**Felis catus PGM2 (Phosphoglucomutase 2)**

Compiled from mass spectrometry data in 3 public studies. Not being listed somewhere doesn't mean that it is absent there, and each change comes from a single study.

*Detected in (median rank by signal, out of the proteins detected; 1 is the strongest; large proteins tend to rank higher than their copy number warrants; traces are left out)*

• renal medulla | #140 of 2400 (1 study)
• renal cortex | #240 of 2600 (1 study)
• oocytes | #890 of 3200 (1 study)
• connective tissue | #770 of 1800 (1 study)